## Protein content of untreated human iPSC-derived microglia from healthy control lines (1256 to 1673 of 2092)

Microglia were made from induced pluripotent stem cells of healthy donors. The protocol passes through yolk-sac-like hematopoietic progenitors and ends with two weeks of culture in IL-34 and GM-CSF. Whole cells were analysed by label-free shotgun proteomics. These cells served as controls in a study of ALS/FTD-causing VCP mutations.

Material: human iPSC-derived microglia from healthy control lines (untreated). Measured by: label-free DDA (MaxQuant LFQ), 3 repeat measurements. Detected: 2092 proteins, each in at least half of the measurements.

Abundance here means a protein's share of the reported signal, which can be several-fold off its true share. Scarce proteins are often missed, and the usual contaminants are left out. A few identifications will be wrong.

- DNAJA1 | 97 ppm
- RBM39 | 97 ppm
- MYO1E | 97 ppm
- IFITM3/IFITM2/IFITM1 | 97 ppm, found in 2 of 3
- DPM1 | 97 ppm
- PLCB2 | 96 ppm
- ASPH | 96 ppm
- XPO1 | 96 ppm
- PRKCD | 96 ppm
- PARVG | 96 ppm
- ACSF2 | 95 ppm
- P4HA1 | 95 ppm
- PLAUR | 95 ppm
- FAF2 | 95 ppm
- LMNB2 | 95 ppm
- SH3BP1/BARGIN | 95 ppm
- PPA1 | 95 ppm
- MTX1 | 95 ppm
- NCSTN | 95 ppm
- APEH | 95 ppm
- TNPO1 | 95 ppm
- MAPK3 | 94 ppm
- C11orf54 | 94 ppm
- AP3D1 | 94 ppm
- RENBP | 93 ppm
- ECPAS | 93 ppm, found in 2 of 3
- FLII | 93 ppm
- STAT3 | 93 ppm
- ABHD10 | 93 ppm
- PPP6R1 | 93 ppm
- PPP1R21 | 93 ppm
- MTDH | 92 ppm
- GOT1 | 92 ppm
- LPP | 92 ppm
- RAD23A | 92 ppm
- GNAI3 | 92 ppm
- MYO9B | 92 ppm
- STOML2 | 92 ppm
- PPP1CB | 91 ppm
- GOLGB1 | 91 ppm
- CLINT1 | 91 ppm
- RDH11 | 91 ppm
- PREP | 91 ppm
- PPP2R2A | 91 ppm
- EWSR1 | 91 ppm
- NDUFA10 | 91 ppm
- NIPSNAP1 | 90 ppm
- RECQL | 90 ppm
- TKFC | 90 ppm
- VAMP7 | 90 ppm
- EIF3G | 90 ppm
- SORD | 90 ppm
- TAGLN | 89 ppm
- WDR81 | 89 ppm
- ITGAL | 89 ppm
- RPA3 | 89 ppm
- ATP1A1 | 89 ppm
- PDHX | 88 ppm
- DBT | 88 ppm
- ARPIN | 88 ppm
- SF3B1 | 88 ppm
- HS2ST1 | 88 ppm
- STX4 | 88 ppm
- SUMF2 | 88 ppm
- GORASP2 | 88 ppm
- SFXN2 | 87 ppm
- SNX18 | 87 ppm
- BCL2L13 | 87 ppm
- DDX5 | 87 ppm
- TMED5 | 87 ppm
- UBXN4 | 87 ppm
- DOCK11 | 87 ppm
- ELMO2 | 87 ppm
- RUFY1 | 86 ppm
- SRP54 | 86 ppm
- GSPT1 | 86 ppm
- GNAS | 86 ppm
- UBE2M | 86 ppm
- DNAJC11 | 86 ppm
- ELAVL1 | 85 ppm
- LIMS1/LIMS2 | 85 ppm
- ME1 | 85 ppm
- QKI | 85 ppm
- GIMAP5 | 85 ppm
- GATD1 | 85 ppm
- BIN1 | 85 ppm, found in 2 of 3
- ARPC5L | 85 ppm
- MAT2B | 84 ppm
- SULT1A3/SULT1A4 | 84 ppm
- WASHC5 | 84 ppm, found in 2 of 3
- NDUFA13 | 84 ppm
- PSMD8 | 83 ppm
- NUDC | 83 ppm
- RPS6KA1 | 83 ppm
- SCAMP4 | 83 ppm
- GET3 | 83 ppm
- COMMD8 | 83 ppm, found in 2 of 3
- EIF3J | 83 ppm
- INF2 | 83 ppm
- PSMD14 | 83 ppm
- APOO | 83 ppm
- MACF1 | 82 ppm
- PDCD6 | 82 ppm
- FDXR | 82 ppm
- ETF1 | 82 ppm
- SERPINB9 | 82 ppm
- C1QB | 82 ppm
- SLC35A4 | 82 ppm
- AP1M1 | 82 ppm
- NDUFS6 | 81 ppm
- BLOC1S1 | 81 ppm
- SF3A1 | 81 ppm
- GOLPH3 | 81 ppm
- MICOS13 | 81 ppm
- TM9SF2 | 81 ppm
- TRIO | 81 ppm
- PTMS | 81 ppm
- NMT1 | 81 ppm
- LSM2 | 80 ppm
- AFG3L2 | 80 ppm
- TTLL12 | 80 ppm
- FMNL1 | 80 ppm
- EIF4A2 | 80 ppm
- DCUN1D1 | 80 ppm
- HDLBP | 80 ppm
- CIRBP | 80 ppm
- CHID1 | 80 ppm
- AP3B1 | 80 ppm
- LAIR1 | 79 ppm
- DAZAP1 | 79 ppm
- GBE1 | 79 ppm
- GLIPR2 | 79 ppm
- HS1BP3 | 79 ppm
- WASHC3 | 79 ppm
- ILVBL | 79 ppm
- AHCYL1 | 79 ppm
- SHTN1 | 79 ppm
- DOK2 | 79 ppm
- NDUFS7 | 79 ppm
- SNAPIN | 79 ppm
- PRKCB | 78 ppm
- NDUFB7 | 78 ppm
- BTK | 78 ppm
- EPS15L1 | 78 ppm
- PPP1R18 | 78 ppm
- CEPT1 | 77 ppm
- PFDN6 | 77 ppm
- VTI1B | 77 ppm
- METAP2 | 77 ppm, found in 2 of 3
- MOGS | 77 ppm
- DTX3L | 77 ppm
- CKAP4 | 77 ppm
- ARAP1 | 77 ppm
- ATP6AP1 | 77 ppm
- PLCG2 | 77 ppm
- ALDH2 | 76 ppm
- CRYBG1 | 76 ppm, found in 2 of 3
- PSMD5 | 76 ppm
- CCDC47 | 76 ppm, found in 2 of 3
- UBAP2L | 76 ppm
- GALC | 76 ppm
- RDX | 76 ppm
- TOMM70 | 75 ppm
- RNASEH1 | 75 ppm
- VPS16 | 75 ppm
- GLRX3 | 75 ppm
- VPS4A | 75 ppm
- C3AR1 | 75 ppm
- PSMB7 | 75 ppm
- ZMPSTE24 | 75 ppm
- JPT1 | 75 ppm
- PDLIM5 | 75 ppm
- PURA | 75 ppm
- SRI | 74 ppm
- WASF2 | 74 ppm
- NADK2 | 74 ppm
- TMED2 | 74 ppm
- POFUT1 | 74 ppm
- TAP2 | 74 ppm
- CRK | 74 ppm
- TM9SF3 | 74 ppm, found in 2 of 3
- NUDT21 | 74 ppm
- ACADS | 74 ppm
- HLA-DQB1 | 74 ppm, found in 2 of 3
- KYAT3 | 73 ppm
- PRKDC | 73 ppm
- H1-10 | 73 ppm
- CHCHD10 | 73 ppm
- RBX1 | 73 ppm
- BCKDHA | 73 ppm
- NAIP | 72 ppm
- OXSR1 | 72 ppm
- ITPR2 | 72 ppm
- ARHGAP17 | 72 ppm
- IMPA1 | 72 ppm
- SIGLEC1 | 72 ppm
- NDUFB3 | 72 ppm
- EIF3F | 72 ppm
- BOLA2 | 71 ppm, found in 2 of 3
- RTRAF | 71 ppm
- GGA1 | 71 ppm
- NPTN | 71 ppm
- TRPV2 | 71 ppm
- COPS2 | 71 ppm
- NRP1 | 71 ppm
- UFL1 | 71 ppm
- WASHC4 | 70 ppm
- SEPTIN6 | 70 ppm
- ASAP1 | 70 ppm
- RAB35 | 70 ppm
- ACSS1 | 70 ppm
- TMEM87B | 70 ppm
- SLC35F6 | 70 ppm
- VPS35L | 70 ppm
- GLA | 69 ppm
- CLPTM1 | 69 ppm
- RHOC | 69 ppm
- DDI2 | 69 ppm
- NPLOC4 | 69 ppm
- DKC1 | 69 ppm, found in 2 of 3
- TIMM9 | 69 ppm
- TANGO2 | 69 ppm, found in 2 of 3
- COLGALT1 | 69 ppm
- VPS4B | 69 ppm, found in 2 of 3
- NDUFS8 | 68 ppm
- GAMT | 68 ppm
- TRIM21 | 68 ppm
- GIT2 | 68 ppm
- TEX15 | 68 ppm, found in 2 of 3
- THRAP3 | 68 ppm
- CHORDC1 | 68 ppm
- EIF3A | 67 ppm
- CCAR2 | 67 ppm
- SAMM50 | 67 ppm, found in 2 of 3
- NFU1 | 67 ppm
- DIABLO | 67 ppm
- PGM3 | 67 ppm
- HNRNPUL1 | 67 ppm
- NDUFA6 | 67 ppm
- MBNL1/MBNL2 | 66 ppm
- CPQ | 66 ppm
- ENSA/ARPP19 | 66 ppm
- VAV1 | 65 ppm
- ZZEF1 | 65 ppm
- PSMD9 | 65 ppm
- KPNA4 | 65 ppm
- CIAPIN1 | 65 ppm
- EIF4A3 | 65 ppm
- DARS2 | 65 ppm
- CPT1A | 65 ppm
- ABR | 65 ppm
- LNPK | 65 ppm
- ADAR | 65 ppm
- ENO2 | 64 ppm
- CHMP6 | 64 ppm
- COL3A1 | 64 ppm
- SPG21 | 64 ppm
- ADISSP | 64 ppm
- TBCB | 64 ppm, found in 2 of 3
- EIF3E | 64 ppm
- DCTN4 | 64 ppm
- RABEP1 | 64 ppm
- DDRGK1 | 64 ppm
- RHEB | 64 ppm, found in 2 of 3
- SH3GLB1 | 64 ppm
- ACO1 | 63 ppm
- HDHD2 | 63 ppm
- RAP2C | 63 ppm, found in 2 of 3
- TRA2B | 63 ppm
- PPM1A | 63 ppm, found in 2 of 3
- TRAP1 | 63 ppm
- MAP1S | 63 ppm
- GGCT | 63 ppm
- FUBP1 | 63 ppm
- SF1 | 63 ppm
- APOOL | 62 ppm
- SF3A3 | 62 ppm
- MAGOH/MAGOHB | 62 ppm
- FAHD2A/FAHD2B | 62 ppm, found in 2 of 3
- HMOX2 | 62 ppm
- ISG15 | 62 ppm, found in 2 of 3
- FHIT | 62 ppm
- PPIL1 | 62 ppm, found in 2 of 3
- SCAMP3 | 62 ppm
- COX17 | 62 ppm
- HINT2 | 62 ppm
- NIF3L1 | 62 ppm
- SH3PXD2B | 61 ppm, found in 2 of 3
- MRPL12 | 61 ppm, found in 2 of 3
- IPO7 | 61 ppm
- RBM27 | 61 ppm
- PCCA | 61 ppm
- NHERF1 | 61 ppm
- RBM8A | 61 ppm
- SPTBN1 | 60 ppm, found in 2 of 3
- PBDC1 | 60 ppm
- SARNP | 60 ppm
- FAM107B | 60 ppm
- WIPF1 | 60 ppm
- SACM1L | 60 ppm
- C1QA | 60 ppm
- LPXN | 60 ppm
- SGTB | 60 ppm, found in 2 of 3
- STK24 | 60 ppm
- RRAGA/RRAGB | 59 ppm
- GMPR2 | 59 ppm
- BIN2 | 59 ppm, found in 2 of 3
- PIR | 59 ppm
- SDF2L1 | 59 ppm
- RBP1 | 59 ppm
- HTT | 59 ppm, found in 2 of 3
- EIF4B | 58 ppm
- SORT1 | 58 ppm
- INPP5D | 58 ppm
- FLOT2 | 58 ppm
- BLMH | 58 ppm, found in 2 of 3
- PCNP | 58 ppm
- CHMP2B | 58 ppm
- VPS11 | 58 ppm
- CELF2 | 58 ppm
- PITRM1 | 58 ppm
- AMPD3 | 57 ppm
- LARP7 | 57 ppm
- CRABP2 | 57 ppm, found in 2 of 3
- LRRC47 | 57 ppm
- AIMP2 | 57 ppm
- LARS1 | 57 ppm
- NAP1L4 | 57 ppm
- EIF3M | 57 ppm
- SARS2 | 57 ppm
- CHCHD4 | 57 ppm
- HLA-DQA1 | 57 ppm, found in 2 of 3
- UBA2 | 56 ppm
- LGALS3BP | 56 ppm
- DNAJB1 | 56 ppm
- TMED7 | 56 ppm
- TPP2 | 56 ppm
- SNRPF | 56 ppm
- IL1RL1 | 56 ppm, found in 2 of 3
- ATAD3A | 56 ppm
- COQ9 | 56 ppm
- RDH10 | 56 ppm, found in 2 of 3
- COMMD4 | 55 ppm
- VPS26B | 55 ppm
- HM13 | 55 ppm
- BDH1 | 55 ppm
- GK/GK3 | 55 ppm
- OSBP | 55 ppm
- OAT | 55 ppm
- WWC2 | 54 ppm, found in 2 of 3
- RCN1 | 54 ppm
- LCP2 | 54 ppm
- RNPS1 | 54 ppm, found in 2 of 3
- SKIC8 | 54 ppm, found in 2 of 3
- ANPEP | 53 ppm
- TK2 | 53 ppm
- SFXN1 | 53 ppm
- STXBP3 | 53 ppm
- PTPN1 | 53 ppm
- CPNE3 | 53 ppm, found in 2 of 3
- PON2 | 52 ppm, found in 2 of 3
- MAPRE2 | 52 ppm
- PGM1 | 52 ppm
- ACTR10 | 52 ppm
- TOR1AIP2 | 52 ppm
- RNF213 | 52 ppm
- ARHGAP4 | 52 ppm
- NCF1/NCF1C/NCF1B | 52 ppm
- PRKAB1 | 52 ppm, found in 2 of 3
- APBB1IP | 52 ppm
- OPA1 | 52 ppm
- PCYT1A/PCYT1B | 52 ppm
- DHRS4 | 51 ppm
- PMM2 | 51 ppm
- ABCF1 | 51 ppm
- CAPN2 | 51 ppm
- EIF5 | 51 ppm
- PTP4A2/PTP4A1 | 50 ppm
- NDUFB1 | 50 ppm
- BPNT1 | 50 ppm
- PML | 50 ppm
- PFDN2 | 50 ppm
- STK10 | 50 ppm
- SYPL1 | 50 ppm
- MAOA | 50 ppm
- TM9SF4 | 50 ppm, found in 2 of 3
- HARS1 | 50 ppm
- NDUFAF4 | 49 ppm
- PUF60 | 49 ppm
- ABCE1 | 49 ppm
- CD300A | 49 ppm
- ADAM9 | 49 ppm
- SAE1 | 49 ppm
- SRSF10 | 48 ppm
- TSC22D4 | 48 ppm
- COMMD10 | 48 ppm
- SLC16A3 | 48 ppm
- CPNE1 | 48 ppm
- ENOSF1 | 48 ppm
- SEC23A | 48 ppm
- GRK2/GRK3 | 48 ppm
- SMARCA5 | 47 ppm
- MMP14 | 47 ppm
- AP2B1 | 47 ppm
- MPI | 47 ppm
- CDK5 | 47 ppm
- PYM1 | 47 ppm
- TARS1 | 47 ppm
- SNAP29 | 47 ppm
- TPR | 47 ppm
- GHITM | 47 ppm
- FARSB | 47 ppm
- PNPLA6 | 47 ppm
- EXOC7 | 47 ppm, found in 2 of 3
- EDF1 | 47 ppm
- ACTL6A | 47 ppm, found in 2 of 3
- GCLM | 46 ppm
- HCCS | 46 ppm